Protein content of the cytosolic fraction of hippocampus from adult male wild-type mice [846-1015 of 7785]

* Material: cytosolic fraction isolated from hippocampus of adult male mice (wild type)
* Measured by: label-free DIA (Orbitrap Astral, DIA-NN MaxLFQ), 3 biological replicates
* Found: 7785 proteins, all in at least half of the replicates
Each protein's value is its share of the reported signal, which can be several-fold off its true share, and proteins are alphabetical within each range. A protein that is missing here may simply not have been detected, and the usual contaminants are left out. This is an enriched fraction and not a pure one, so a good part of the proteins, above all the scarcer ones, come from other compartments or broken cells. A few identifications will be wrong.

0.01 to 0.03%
* Acaca  annotated in: cytoplasm and cytosol
* Acsl4  annotated in: mitochondrion and peroxisome
* Add3  annotated in: cytoplasm and cytoskeleton
* Adprs  annotated in: nucleus and cytoplasm
* Adss2  annotated in: cytoplasm and mitochondrion
* Aimp1  annotated in: nucleus and cytoplasm
* Akap5  annotated in: postsynaptic recycling endosome membrane and cell projection
* Alad  annotated in: cytoplasm and cytosol
* Aldh5a1  annotated in: mitochondrion
* Anxa7
* Ap1m1  annotated in: Golgi and cytoplasmic vesicle
* Ap3m2  annotated in: Golgi and cytoplasmic vesicle membrane
* App  annotated in: cell membrane and membrane
* Aqp4  annotated in: cell membrane and basolateral cell membrane
* Asl
* Atcay  annotated in: cell projection and axon
* Bcr  annotated in: postsynaptic density and cell projection
* Blvrb  annotated in: cytoplasm
* Bpgm
* Cacybp  annotated in: nucleus and cytoplasm
* Cadm2  annotated in: cell membrane and synapse
* Camk2g  annotated in: sarcoplasmic reticulum membrane
* Camkk1  annotated in: cytoplasm and nucleus
* Camta2  annotated in: nucleus
* Caprin1  annotated in: cytoplasm and cytoplasmic ribonucleoprotein granule
* Cd47  annotated in: cell membrane
* Cdipt  annotated in: endoplasmic reticulum and cell membrane
* Chordc1
* Cltb  annotated in: cytoplasmic vesicle membrane and membrane
* Copg1  annotated in: cytoplasm and cytosol
* Copg2  annotated in: cytoplasm and cytosol
* Cops8  annotated in: cytoplasm and nucleus
* Coro7  annotated in: Golgi and cytoplasmic vesicle
* Crtc1  annotated in: cytoplasm and nucleus
* Csnk2b  annotated in: nucleus
* Cst3  annotated in: secreted
* Ctsb  annotated in: lysosome and melanosome
* Ctu2  annotated in: cytoplasm
* Dbnl  annotated in: cytoplasm and cytoskeleton
* Ddx3x  annotated in: cell membrane and nucleus
* Ddx3y  annotated in: cytoplasm and nucleus
* Dhx15  annotated in: nucleus and nucleolus
* Dlst  annotated in: mitochondrion and nucleus
* Dmtn  annotated in: cytoplasm and cytosol
* Dym  annotated in: cytoplasm and Golgi
* Eea1  annotated in: cytoplasm and early endosome membrane
* Eef1d  annotated in: nucleus
* Eif2s3x  annotated in: cytoplasm and cytosol
* Eif3a  annotated in: cytoplasm and cytoskeleton
* Eif3f  annotated in: cytoplasm
* Enah  annotated in: cytoplasm and cytoskeleton
* Epm2aip1  annotated in: endoplasmic reticulum
* Fam174a  annotated in: membrane
* Farsa  annotated in: cytoplasm
* Get3  annotated in: cytoplasm and endoplasmic reticulum
* Gmpr
* Gmpr2
* Gnaq  annotated in: cell membrane and Golgi
* Gng2  annotated in: cell membrane
* Gsk3b  annotated in: cytoplasm and nucleus
* Gspt1
* Gspt2  annotated in: cytoplasm
* Gstm7  annotated in: cytoplasm
* Gtf3c4  annotated in: nucleus
* H2bc23
* Hdgfl2  annotated in: cytoplasm and nucleus
* Hnrnpa3  annotated in: nucleus
* Hnrnpu  annotated in: nucleus and chromosome
* Iars1  annotated in: cytoplasm and cytosol
* Ina
* Inf2  annotated in: cytoplasm and perinuclear region
* Inpp4a  annotated in: early endosome membrane and recycling endosome membrane
* Itsn1  annotated in: endomembrane system and synapse
* Kctd12  annotated in: presynaptic cell membrane and postsynaptic cell membrane
* Kiaa0513
* Kif3a  annotated in: cytoplasm and cytoskeleton
* Kif5c  annotated in: cytoplasm and cytoskeleton
* Klc2  annotated in: cytoplasm and cytoskeleton
* Kmt2a  annotated in: nucleus
* Kras  annotated in: cell membrane and endomembrane system
* Lap3  annotated in: cytoplasm
* Lcp1  annotated in: cytoplasm and cytoskeleton
* Lin7c  annotated in: cell membrane and basolateral cell membrane
* Mapk10  annotated in: cytoplasm and membrane
* Mat2b
* Me1  annotated in: cytoplasm
* Mgll  annotated in: cytoplasm and cytosol
* Mink1  annotated in: cytoplasm and postsynaptic density
* Mlf2  annotated in: cytoplasm and nucleus
* Myh9  annotated in: cytoplasm and cytoskeleton
* Nae1  annotated in: cell membrane
* Nmt1  annotated in: cytoplasm and cytosol
* Nol9  annotated in: nucleus and nucleolus
* Nudt2
* Ogt  annotated in: cytoplasm and nucleus
* Oplah  annotated in: cytoplasm and cytosol
* P4hb  annotated in: endoplasmic reticulum and melanosome
* Pa2g4  annotated in: cytoplasm and nucleus
* Pafah1b3  annotated in: cytoplasm
* Pals2  annotated in: membrane
* Pcif1  annotated in: nucleus
* Pcyt2
* Phactr3  annotated in: nucleus
* Pi4ka  annotated in: cytoplasm and cell membrane
* Pih1d1  annotated in: nucleus
* Pip4k2a  annotated in: cell membrane and nucleus
* Plcxd3  annotated in: cytoplasm
* Plec  annotated in: cytoplasm and cytoskeleton
* Pls3  annotated in: cytoplasm
* Polr2c  annotated in: nucleus
* Ppib  annotated in: endoplasmic reticulum and melanosome
* Ppm1f
* Prep  annotated in: cytoplasm
* Prmt1  annotated in: nucleus and nucleoplasm
* Psmd3
* Psmd4
* Psmd5
* Psme1
* Psme3  annotated in: nucleus and cytoplasm
* Rab35  annotated in: cell membrane and membrane
* Rcan1
* Rnh1  annotated in: cytoplasm and nucleus
* Rnpep  annotated in: secreted
* Rpl34  annotated in: cytoplasm and cytosol
* Rpl36  annotated in: cytoplasm and cytosol
* Rpl9  annotated in: cytoplasm
* Rps12  annotated in: nucleus and nucleolus
* Rps27  annotated in: cytoplasm and nucleus
* Rps5  annotated in: cytoplasm and nucleus
* Sec14l2  annotated in: cytoplasm and nucleus
* Sec16a  annotated in: endoplasmic reticulum and Golgi
* Sec23a  annotated in: cytoplasmic vesicle and copii-coated vesicle membrane
* Serpina1d  annotated in: secreted
* Serpinb6  annotated in: cytoplasm
* Setd7  annotated in: nucleus and chromosome
* Sh3bgrl  annotated in: cytoplasm and cytosol
* Slc25a3  annotated in: mitochondrion
* Slc3a2  annotated in: apical cell membrane and cell membrane
* Slc4a4  annotated in: basolateral cell membrane and cell membrane
* Snx12  annotated in: membrane
* Sri  annotated in: cytoplasm and sarcoplasmic reticulum membrane
* Srm
* Ssb  annotated in: nucleus
* Stam  annotated in: cytoplasm and early endosome membrane
* Stk39  annotated in: cytoplasm and nucleus
* Stmn1  annotated in: cytoplasm and cytoskeleton
* Suclg1  annotated in: mitochondrion
* Sumo3  annotated in: cytoplasm and nucleus
* Syncrip  annotated in: nucleus and nucleoplasm
* Tars1  annotated in: cytoplasm
* Tbcb  annotated in: cytoplasm and cytoskeleton
* Tln2  annotated in: cytoplasm and cell junction
* Trappc10  annotated in: Golgi
* Trim28  annotated in: nucleus
* Trnt1  annotated in: mitochondrion and cytoplasm
* Tspan13  annotated in: membrane
* Tufm  annotated in: mitochondrion
* Txnrd1  annotated in: cytoplasm
* Ubqln2  annotated in: cytoplasm and nucleus
* Ubr4  annotated in: cytoplasm and cytoskeleton
* Uso1  annotated in: cytoplasm and cytosol
* Vapb  annotated in: endoplasmic reticulum
* Vat1  annotated in: cytoplasm and mitochondrion
* Vbp1  annotated in: cytoplasm and nucleus
* Vcan  annotated in: secreted and extracellular space
* Vdac2  annotated in: mitochondrion and membrane
* Vps29  annotated in: cytoplasm and membrane
* Wbp2  annotated in: cytoplasm and nucleus
* Wipf3  annotated in: cytoplasm
* Ykt6  annotated in: cytoplasm and cytosol